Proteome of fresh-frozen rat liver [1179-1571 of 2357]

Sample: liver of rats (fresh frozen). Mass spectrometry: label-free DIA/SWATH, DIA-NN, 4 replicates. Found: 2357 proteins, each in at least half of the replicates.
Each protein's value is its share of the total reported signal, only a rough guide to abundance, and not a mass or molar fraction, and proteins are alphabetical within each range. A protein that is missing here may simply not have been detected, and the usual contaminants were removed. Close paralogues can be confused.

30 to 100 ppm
gene	protein id	name
A2m	P06238	Alpha-2-macroglobulin
Aars2	D3ZX08	Alanine--tRNA ligase, mitochondrial
Abca17	E9PU17	ATP-binding cassette sub-family A member 17
Abcb11	O70127	Bile salt export pump
Abcc6	O88269	ATP-binding cassette sub-family C member 6
Abcf1	Q6MG08	ATP-binding cassette sub-family F member 1
Acbd5	A0FKI7	Acyl-CoA-binding domain-containing protein 5
Acot12	Q99NB7	Acetyl-coenzyme A thioesterase
Acot7	Q64559	Cytosolic acyl coenzyme A thioester hydrolase
Acot8	Q8VHK0	Acyl-coenzyme A thioesterase 8
Actr1a	P85515	Alpha-centractin
Adh4	Q64563	All-trans-retinol dehydrogenase [NAD(+)] ADH4
Agt	P01015	Angiotensinogen
Akap4	O35774	A-kinase anchor protein 4
Akr1c15	D3ZF77	Aldo-keto reductase family 1 member C15
Apex1	P43138	DNA repair nuclease/redox regulator APEX1
Apom	P14630	Apolipoprotein M
Arfgap1	Q62848	ADP-ribosylation factor GTPase-activating protein 1
Arl1	P61212	ADP-ribosylation factor-like protein 1
Arl6ip5	Q9ES40	PRA1 family protein 3
Arpp19	Q712U5	cAMP-regulated phosphoprotein 19
Arsb	P50430	Arylsulfatase B
Atad1	Q505J9	Outer mitochondrial transmembrane helix translocase
Atg3	Q6AZ50	Ubiquitin-like-conjugating enzyme ATG3
Atl3	Q0ZHH6	Atlastin-3
Atp1b3	Q63377	Sodium/potassium-transporting ATPase subunit beta-3
Atp6v1e1	Q6PCU2	V-type proton ATPase subunit E 1
Atxn10	Q9ER24	Ataxin-10
Azgp1	Q63678	Zinc-alpha-2-glycoprotein
B0BNC9	B0BNC9	Quinone oxidoreductase-like protein 2
Bag6	Q6MG49	Large proline-rich protein BAG6
Bpnt1	Q9Z1N4	3'(2'),5'-bisphosphate nucleotidase 1
Bst2	Q811A2	Bone marrow stromal antigen 2
Bzw1	Q6P7P5	eIF5-mimic protein 2
C4bpa	Q63514	C4b-binding protein alpha chain
C9	Q62930	Complement component C9
Ca5a	P43165	Carbonic anhydrase 5A, mitochondrial
Casp3	P55213	Caspase-3
Cbr1	P47727	Carbonyl reductase [NADPH] 1
Cbr4	Q7TS56	3-oxoacyl-[acyl-carrier-protein] reductase
Ccdc47	Q5U2X6	PAT complex subunit CCDC47
Ccdc51	Q5PPN7	Mitochondrial potassium channel
Ccs	Q9JK72	Copper chaperone for superoxide dismutase
Cd81	Q62745	CD81 antigen
Cdh2	Q9Z1Y3	Cadherin-2
Chordc1	D4A4T9	Cysteine and histidine-rich domain-containing protein 1
Clic1	Q6MG61	Chloride intracellular channel protein 1
Cog6	Q68FP9	Conserved oligomeric Golgi complex subunit 6
Copg2	D4ABY2	Coatomer subunit gamma-2
Cops3	Q68FW9	COP9 signalosome complex subunit 3
Cops8	Q6P4Z9	COP9 signalosome complex subunit 8
Coq3	Q63159	Ubiquinone biosynthesis O-methyltransferase, mitochondrial
Coq5	Q4G064	2-methoxy-6-polyprenyl-1,4-benzoquinol methylase, mitochondrial
Coq6	Q68FU7	Ubiquinone biosynthesis monooxygenase COQ6, mitochondrial
Crip1	P63255	Cysteine-rich protein 1
Crkl	Q5U2U2	Crk-like protein
Cryl1	Q811X6	Lambda-crystallin homolog
Crym	Q9QYU4	Ketimine reductase mu-crystallin
Csnk2b	P67874	Casein kinase II subunit beta
Csrp1	P47875	Cysteine and glycine-rich protein 1
Ctsl	P07154	Procathepsin L
Ctss	Q02765	Cathepsin S
Cxadr	Q9R066	Coxsackievirus and adenovirus receptor homolog
D2hgdh	P84850	D-2-hydroxyglutarate dehydrogenase, mitochondrial
Dad1	P61805	Dolichyl-diphosphooligosaccharide--protein glycosyltransferase subunit DAD1
Dbnl	Q9JHL4	Drebrin-like protein
Dctn2	Q6AYH5	Dynactin subunit 2
Dnajc2	Q7TQ20	DnaJ homolog subfamily C member 2
Dnm1l	O35303	Dynamin-1-like protein
Dnph1	O35820	5-hydroxymethyl-dUMP N-hydrolase
Dync1i2	Q62871	Cytoplasmic dynein 1 intermediate chain 2
Dynlrb1	P62628	Dynein light chain roadblock-type 1
Edf1	P69736	Endothelial differentiation-related factor 1
Efhd2	Q4FZY0	EF-hand domain-containing protein D2
Eif1a	Q6VV72	Eukaryotic translation initiation factor 1A
Eif3i	B0BNA7	Eukaryotic translation initiation factor 3 subunit I
Eif5b	B2GUV7	Eukaryotic translation initiation factor 5B
Eml2	Q6P6T4	Echinoderm microtubule-associated protein-like 2
Enpp3	P97675	Ectonucleotide pyrophosphatase/phosphodiesterase family member 3
Exoc4	Q62824	Exocyst complex component 4
F11r	Q9JHY1	Junctional adhesion molecule A
Faf2	Q5BK32	FAS-associated factor 2
Fam136a	B0BN94	Protein FAM136A
Galt	P43424	Galactose-1-phosphate uridylyltransferase
Gfm1	Q07803	Elongation factor G, mitochondrial
Gfpt1	P82808	Glutamine--fructose-6-phosphate aminotransferase [isomerizing] 1
Ggcx	O88496	Vitamin K-dependent gamma-carboxylase
Glod4	Q5I0D1	Glyoxalase domain-containing protein 4
Gmppa	Q5XIC1	Mannose-1-phosphate guanylyltransferase regulatory subunit alpha
Gmps	Q4V7C6	GMP synthase [glutamine-hydrolyzing]
Gnai3	P08753	Guanine nucleotide-binding protein G(i) subunit alpha-3
Golga5	Q3ZU82	Golgin subfamily A member 5
Gpat3	Q4V8J4	Glycerol-3-phosphate acyltransferase 3
Gpd2	P35571	Glycerol-3-phosphate dehydrogenase, mitochondrial
Grb2	P62994	Growth factor receptor-bound protein 2
Gsta6	Q6AXY0	Glutathione S-transferase A6
H1-1	D4A3K5	Histone H1.1
Hdac1	Q4QQW4	Histone deacetylase 1
Hexb	Q6AXR4	Beta-hexosaminidase subunit beta
Hmgb2	P52925	High mobility group protein B2
Hnrnph1	Q8VHV7	Heterogeneous nuclear ribonucleoprotein H
Hp1bp3	Q6P747	Heterochromatin protein 1-binding protein 3
Hras/Nras	P20171	GTPase HRas
Hspa1a/Hspa1b	P0DMW0	Heat shock 70 kDa protein 1A
Hspb8	Q9EPX0	Heat shock protein beta-8
Idh3g	P41565	Isocitrate dehydrogenase [NAD] subunit gamma 1, mitochondrial
Idi1	O35760	Isopentenyl-diphosphate Delta-isomerase 1
Ido2	F1LV46	Indoleamine 2,3-dioxygenase 2
ifitm3	P26376	Interferon-induced transmembrane protein 3
Igbp1	O08836	Immunoglobulin-binding protein 1
Ilk	Q99J82	Scaffold protein ILK
Impdh2	E9PU28	Inosine-5'-monophosphate dehydrogenase 2
Isoc2	Q5U3Z3	Isochorismatase domain-containing protein 2
Itga1	P18614	Integrin alpha-1
Itgb3	Q8R2H2	Integrin beta-3
Jup	Q6P0K8	Junction plakoglobin
Kif5b	Q2PQA9	Kinesin-1 heavy chain
Kpna1	P83953	Importin subunit alpha-5
Lamtor1	Q6P791	Ragulator complex protein LAMTOR1
Lamtor3	Q5U204	Ragulator complex protein LAMTOR3
Lcmt2	Q5XIA3	tRNA wybutosine-synthesizing protein 4
Lgals3bp	O70513	Galectin-3-binding protein
Lin7c	Q792I0	Protein lin-7 homolog C
Lonp2	Q3MIB4	Lon protease homolog 2, peroxisomal
Lpcat3	Q5FVN0	Lysophospholipid acyltransferase 5
Lum	P51886	Lumican
Magoh	Q27W02	Protein mago nashi homolog
Map1a	P34926	Microtubule-associated protein 1A
Mapk1	P63086	Mitogen-activated protein kinase 1
Mapk15	Q9Z2A6	Mitogen-activated protein kinase 15
Mapk9	P49186	Mitogen-activated protein kinase 9
Mapre1	Q66HR2	Microtubule-associated protein RP/EB family member 1
Marcks	P30009	Myristoylated alanine-rich C-kinase substrate
Mbl1	P19999	Mannose-binding protein A
Mbnl2	F2Z3T4	Muscleblind-like protein 2
Mecr	Q9Z311	Enoyl-[acyl-carrier-protein] reductase, mitochondrial
Mesd	Q5U2R7	LRP chaperone MESD
Mgll	Q8R431	Monoglyceride lipase
Mrpl40	P83565	Large ribosomal subunit protein mL40
Mt-nd5	P11661	NADH-ubiquinone oxidoreductase chain 5
Mvk	P17256	Mevalonate kinase
Myo1b	Q05096	Unconventional myosin-Ib
Myo1c	Q63355	Unconventional myosin-Ic
Naga	Q66H12	Alpha-N-acetylgalactosaminidase
Nat1	P50297	Arylamine N-acetyltransferase 1
Nat8	Q9QXT3	N-acetyltransferase 8
Naxd	D4AAT7	ATP-dependent (S)-NAD(P)H-hydrate dehydratase
Nfs1	Q99P39	Cysteine desulfurase
Nmral1	P86172	NmrA-like family domain-containing protein 1
Nploc4	Q9ES54	Nuclear protein localization protein 4 homolog
Nsf	Q9QUL6	Vesicle-fusing ATPase
Nudt5	Q6AY63	ADP-sugar pyrophosphatase
Oas1a	Q05961	2'-5'-oligoadenylate synthase 1A
Opa1	Q2TA68	Dynamin-like GTPase OPA1, mitochondrial
Oplah	P97608	5-oxoprolinase
Orm1	P02764	Alpha-1-acid glycoprotein
P20759	P20759	Ig gamma-1 chain C region
Pafah1b3	O35263	Platelet-activating factor acetylhydrolase IB subunit alpha1
Pak2	Q64303	Serine/threonine-protein kinase PAK 2
Pcyox1	Q99ML5	Prenylcysteine oxidase 1
Pex14	Q642G4	Peroxisomal membrane protein PEX14
Pex19	Q9QYU1	Peroxisomal biogenesis factor 19
Pf4	P06765	Platelet factor 4
Pfkfb2	Q9JJH5	6-phosphofructo-2-kinase/fructose-2,6-bisphosphatase 2
Pgpep1	Q76IC5	Pyroglutamyl-peptidase 1
Picalm	O55012	Phosphatidylinositol-binding clathrin assembly protein
Pitpna	P16446	Phosphatidylinositol transfer protein alpha isoform
Plgrkt	D4ACN8	Plasminogen receptor (KT)
Pmpca	P20069	Mitochondrial-processing peptidase subunit alpha
Ppm1a	P20650	Protein phosphatase 1A
Ppme1	Q4FZT2	Protein phosphatase methylesterase 1
Ppp1ca/Ppp1cb/Ppp1cc	P62138	Serine/threonine-protein phosphatase PP1-alpha catalytic subunit
Ppp1cb	P62142	Serine/threonine-protein phosphatase PP1-beta catalytic subunit
Ppp1r7	Q5HZV9	Protein phosphatase 1 regulatory subunit 7
Ppp2ca	P63331	Serine/threonine-protein phosphatase 2A catalytic subunit alpha isoform
Ppp3ca	P63329	Protein phosphatase 3 catalytic subunit alpha
Preb	Q9WTV0	Guanine nucleotide-exchange factor SEC12
Prep	O70196	Prolyl endopeptidase
Prps1	P60892	Ribose-phosphate pyrophosphokinase 1
Psmb6	P28073	Proteasome subunit beta type-6
Ptpn6	P81718	Tyrosine-protein phosphatase non-receptor type 6
Pycr2	Q6AY23	Pyrroline-5-carboxylate reductase 2
Q642A4	Q642A4	UPF0598 protein C8orf82 homolog
Qars1	Q66H61	Glutamine--tRNA ligase
Rab10	P35281	Ras-related protein Rab-10
Rab8a	P35280	Ras-related protein Rab-8A
Rab9a	Q99P75	Ras-related protein Rab-9A
Rbbp9	O88350	Serine hydrolase RBBP9
Rbmxl1	D4AE41	RNA binding motif protein, X-linked-like-1
Rmdn1	Q4G069	Regulator of microtubule dynamics protein 1
Rnps1	Q6AYK1	RNA-binding protein with serine-rich domain 1
Rras	D3Z8L7	Ras-related protein R-Ras
Rtn4	Q9JK11	Reticulon-4
Ruvbl1	P60123	RuvB-like 1
S100a9	P50116	Protein S100-A9
Scarb1	P97943	Scavenger receptor class B member 1
Scarb2	P27615	Lysosome membrane protein 2
Scfd1	Q62991	Sec1 family domain-containing protein 1
Sel1l	Q80Z70	Protein sel-1 homolog 1
Selenof	Q923V8	Selenoprotein F
Septin11	B3GNI6	Septin-11
Septin7	Q9WVC0	Septin-7
Serpina3n	P09006	Serine protease inhibitor A3N
Serpind1	Q64268	Heparin cofactor 2
Serping1	Q6P734	Plasma protease C1 inhibitor
Serpinh1	P29457	Serpin H1
Sgpl1	Q8CHN6	Sphingosine-1-phosphate lyase 1
Slc25a42	P0C546	Mitochondrial coenzyme A transporter SLC25A42
Slc6a13	P31646	Sodium- and chloride-dependent GABA transporter 2
Slco1b2	Q9QZX8	Solute carrier organic anion transporter family member 1B2
Snx1	Q99N27	Sorting nexin-1
Sorbs2	O35413	Sorbin and SH3 domain-containing protein 2
Speg	Q63638	Striated muscle-specific serine/threonine-protein kinase
Srp54	Q6AYB5	Signal recognition particle subunit SRP54
Srsf6	G3V6S8	Serine/arginine-rich splicing factor 6
Ssb	P38656	Lupus La protein homolog
Stx12	G3V7P1	Syntaxin-12
Stx17	Q9Z158	Syntaxin-17
Sugt1	B0BN85	Protein SGT1 homolog
Sult1c2	Q9WUW8	Sulfotransferase 1C2
Sumo1	Q5I0H3	Small ubiquitin-related modifier 1
Tcea1	Q4KLL0	Transcription elongation factor A protein 1
Tfam	Q91ZW1	Transcription factor A, mitochondrial
Tfr2	B2GUY2	Transferrin receptor protein 2
Thrap3	Q5M7V8	Thyroid hormone receptor-associated protein 3
Timm9	Q9WV97	Mitochondrial import inner membrane translocase subunit Tim9
Tmem11	B0BN86	Transmembrane protein 11, mitochondrial
Tmem126a	Q5HZA9	Transmembrane protein 126A
Tmem176a	Q4G068	Transmembrane protein 176A
Tmem214	A1L1L2	Transmembrane protein 214
Tomm22	Q75Q41	Mitochondrial import receptor subunit TOM22 homolog
Tomm40	Q75Q40	Mitochondrial import receptor subunit TOM40 homolog
Tor1aip2	Q6P752	Torsin-1A-interacting protein 2
Tpd52l2	Q6PCT3	Tumor protein D54
Tpp2	Q64560	Tripeptidyl-peptidase 2
Tpr	F1MA98	Nucleoprotein TPR
Trappc3	Q5U1Z2	Trafficking protein particle complex subunit 3
Trim28	O08629	Transcription intermediary factor 1-beta
Tsc22d1	P62501	TSC22 domain family protein 1
Tsnax	Q9JHB5	Translin-associated protein X
Tymp	Q5FVR2	Thymidine phosphorylase
Uba5	Q5M7A4	Ubiquitin-like modifier-activating enzyme 5
Ubxn4	Q5HZY0	UBX domain-containing protein 4
Uchl3	Q91Y78	Ubiquitin carboxyl-terminal hydrolase isozyme L3
Urod	P32362	Uroporphyrinogen decarboxylase
Vamp8	Q9WUF4	Vesicle-associated membrane protein 8
Vps4a	Q793F9	Vacuolar protein sorting-associated protein 4A
Wars1	Q6P7B0	Tryptophan--tRNA ligase, cytoplasmic
Xpnpep2	Q99MA2	Xaa-Pro aminopeptidase 2

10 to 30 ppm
gene	protein id	protein
Aak1	P0C1X8	AP2-associated protein kinase 1
Aarsd1	Q5XI97	Alanyl-tRNA editing protein Aarsd1
Abcb7	Q704E8	Iron-sulfur clusters transporter ABCB7, mitochondrial
Abhd5	Q6QA69	1-acylglycerol-3-phosphate O-acyltransferase ABHD5
Add1	Q63028	Alpha-adducin
Add2	Q05764	Beta-adducin
Ahcyl1	B5DFN2	S-adenosylhomocysteine hydrolase-like protein 1
Aimp2	Q32PX2	Aminoacyl tRNA synthase complex-interacting multifunctional protein 2
Aip	Q5FWY5	AH receptor-interacting protein
Ampd2	Q02356	AMP deaminase 2
Anxa1	P07150	Annexin A1
Anxa2	Q07936	Annexin A2
Anxa4	P55260	Annexin A4
Aqp1	P29975	Aquaporin-1
Arf4/Arf5	P61751	ADP-ribosylation factor 4
Arfgap3	Q4KLN7	ADP-ribosylation factor GTPase-activating protein 3
Arhgap24	Q5U2Z7	Rho GTPase-activating protein 24
Arhgef2	Q5FVC2	Rho guanine nucleotide exchange factor 2
Armc10	B1WBW4	Armadillo repeat-containing protein 10
Bax	Q63690	Apoptosis regulator BAX
Bgn	P47853	Biglycan
Capg	Q6AYC4	Macrophage-capping protein
Capns1	Q64537	Calpain small subunit 1
Casp6	O35397	Caspase-6
Ccdc22	P86182	Coiled-coil domain-containing protein 22
Cd1d	Q63493	Antigen-presenting glycoprotein CD1d
Cd63	P28648	CD63 antigen
Cdh1	Q9R0T4	Cadherin-1
Celf1	Q4QQT3	CUGBP Elav-like family member 1
Chd5	D3ZD32	Chromodomain-helicase-DNA-binding protein 5
Cldn3	Q63400	Claudin-3
Clybl	Q5I0K3	Citramalyl-CoA lyase, mitochondrial
Cops2	P61203	COP9 signalosome complex subunit 2
Coq7	Q63619	NADPH-dependent 3-demethoxyubiquinone 3-hydroxylase, mitochondrial
Cox7c	P80432	Cytochrome c oxidase subunit 7C, mitochondrial
Crk	Q63768	Adapter molecule crk
Csde1	P18395	Cold shock domain-containing protein E1
Csk	P32577	Tyrosine-protein kinase CSK
Cyp4a10	P08516	Cytochrome P450 4A10
Cyp4v2	A2RRT9	Cytochrome P450 4V2
Czib	Q498R7	CXXC motif containing zinc binding protein
Dao	O35078	D-amino-acid oxidase
Ddx25	Q9QY16	ATP-dependent RNA helicase DDX25
Dlg1	Q62696	Disks large homolog 1
Dmd	P11530	Dystrophin
Dnajc12	Q925T0	DnaJ homolog subfamily C member 12
Ebp	Q9JJ46	3-beta-hydroxysteroid-Delta(8),Delta(7)-isomerase
Epn1	O88339	Epsin-1
F10	Q63207	Coagulation factor X
Fcgrt	P13599	IgG receptor FcRn large subunit p51
Fmo1	P36365	Flavin-containing monooxygenase 1
Fuca1	P17164	Tissue alpha-L-fucosidase
Fxr1	Q5XI81	RNA-binding protein FXR1
Gchfr	P70552	GTP cyclohydrolase 1 feedback regulatory protein
Ghitm	Q5XIA8	Growth hormone-inducible transmembrane protein
Gjb1	P08033	Gap junction beta-1 protein
Gna11	Q9JID2	Guanine nucleotide-binding protein subunit alpha-11
Gnb1	P54311	Guanine nucleotide-binding protein G(I)/G(S)/G(T) subunit beta-1
Gps1	P97834	COP9 signalosome complex subunit 1
Gyg1	O08730	Glycogenin-1
Herc4	Q5PQN1	Probable E3 ubiquitin-protein ligase HERC4
Hgs	Q9JJ50	Hepatocyte growth factor-regulated tyrosine kinase substrate
Hint3	Q8K3P7	Adenosine 5'-monophosphoramidase HINT3
Hpgds	O35543	Hematopoietic prostaglandin D synthase
Hsbp1	Q8K3X8	Heat shock factor-binding protein 1
Hsd17b7	Q62904	3-keto-steroid reductase/17-beta-hydroxysteroid dehydrogenase 7
Klhl10	Q6JEL3	Kelch-like protein 10
Lancl1	Q9QX69	Glutathione S-transferase LANCL1
Lpp	Q5XI07	Lipoma-preferred partner homolog
Maip1	Q6AY04	m-AAA protease-interacting protein 1, mitochondrial
Man2c1	P21139	Alpha-mannosidase 2C1
Mapk8ip3	E9PSK7	C-Jun-amino-terminal kinase-interacting protein 3
Mapre3	Q5XIT1	Microtubule-associated protein RP/EB family member 3
Mat2b	Q5U2R0	Methionine adenosyltransferase 2 subunit beta
Mcts1	Q4G009	Malignant T-cell-amplified sequence 1
Mri1	Q5HZE4	Methylthioribose-1-phosphate isomerase
Mt1	P02803	Metallothionein-1
Mug2	Q6IE52	Murinoglobulin-2
Nagk	P81799	N-acetyl-D-glucosamine kinase
Nap1l4	Q5U2Z3	Nucleosome assembly protein 1-like 4
Nasp	Q66HD3	Nuclear autoantigenic sperm protein
Ndufa11	Q80W89	NADH dehydrogenase [ubiquinone] 1 alpha subcomplex subunit 11
Necap1	P69682	Adaptin ear-binding coat-associated protein 1
Nfia	P09414	Nuclear factor 1 A-type
Ntrk3	Q03351	NT-3 growth factor receptor
Nudt21	Q4KM65	Cleavage and polyadenylation specificity factor subunit 5
Osbpl1a	Q8K4M9	Oxysterol-binding protein-related protein 1
Pacsin2	Q9QY17	Protein kinase C and casein kinase substrate in neurons 2 protein
Parp1	P27008	Poly [ADP-ribose] polymerase 1
Parva	Q9HB97	Alpha-parvin
Pclo	Q9JKS6	Protein piccolo
Pcmt1	P22062	Protein-L-isoaspartate(D-aspartate) O-methyltransferase
Pcna	P04961	Proliferating cell nuclear antigen
Pdcd6	G3V7W1	Programmed cell death protein 6
Pdk2	Q64536	[Pyruvate dehydrogenase (acetyl-transferring)] kinase isozyme 2, mitochondrial
Pfkfb1	P07953	6-phosphofructo-2-kinase/fructose-2,6-bisphosphatase 1
Plpp3	P97544	Phospholipid phosphatase 3
Ppt1	P45479	Palmitoyl-protein thioesterase 1
Prkce	P09216	Protein kinase C epsilon type
Prpf6	A1A5S1	Pre-mRNA-processing factor 6
Pts	P27213	6-pyruvoyl tetrahydrobiopterin synthase
Puf60	Q9WV25	Poly(U)-binding-splicing factor PUF60
Pxmp2	Q07066	Peroxisomal membrane protein 2
Rab21	Q6AXT5	Ras-related protein Rab-21
Rabggta	Q08602	Geranylgeranyl transferase type-2 subunit alpha
Rbm44	D3Z987	RNA-binding protein 44
Rbm8a	Q27W01	RNA-binding protein 8A
Rcn2	Q62703	Reticulocalbin-2
Rheb	Q62639	GTP-binding protein Rheb
Ryr2	B0LPN4	Ryanodine receptor 2
Sae1	Q6AXQ0	SUMO-activating enzyme subunit 1
Scd1	P07308	Acyl-CoA desaturase 1
Siae	P82450	Sialate O-acetylesterase
Skic8	Q4V7A0	Superkiller complex protein 8
Slc20a2	Q63488	Sodium-dependent phosphate transporter 2
Slc25a25	Q8K3P6	Mitochondrial adenyl nucleotide antiporter SLC25A25
Slc28a1	Q62674	Sodium/nucleoside cotransporter 1
Slco1a1	P46720	Solute carrier organic anion transporter family member 1A1
Slco1a4	O35913	Solute carrier organic anion transporter family member 1A4
Snrnp200	F1LNJ2	U5 small nuclear ribonucleoprotein 200 kDa helicase
Snx27	Q8K4V4	Sorting nexin-27
Spmap2	Q5XHX8	Sperm microtubule associated protein 2
Spryd4	Q4FZT8	SPRY domain-containing protein 4
Sqle	P52020	Squalene monooxygenase
Srr	Q76EQ0	Serine racemase
Stat3	P52631	Signal transducer and activator of transcription 3
Stat5b	P52632	Signal transducer and activator of transcription 5B
Steap3	Q5RKL5	Metalloreductase STEAP3
Thop1	P24155	Thimet oligopeptidase
Tjp1	A0A0G2K2P5	Tight junction protein ZO-1
Tmem109	Q6AYQ4	Voltage-gated monoatomic cation channel TMEM109
Tmem33	Q9Z142	Transmembrane protein 33
Tomm20	Q62760	Mitochondrial import receptor subunit TOM20 homolog
Top1	Q9WUL0	DNA topoisomerase 1
Tsfm	Q9QYU2	Elongation factor Ts, mitochondrial
Ttgn1	P19814	Trans-Golgi network integral membrane protein TGN38
Ube2z	Q3B7D1	Ubiquitin-conjugating enzyme E2 Z
Ube4a	Q6P7A2	Ubiquitin conjugation factor E4 A
Ubxn1	Q499N6	UBX domain-containing protein 1
Ugt1a5	Q64638	UDP-glucuronosyltransferase 1A5
Vps25	P0C0A1	Vacuolar protein-sorting-associated protein 25
Vps36	P0C0A2	Vacuolar protein-sorting-associated protein 36
Wipi2	Q6AY57	WD repeat domain phosphoinositide-interacting protein 2
Zc3h15	Q6U6G5	Zinc finger CCCH domain-containing protein 15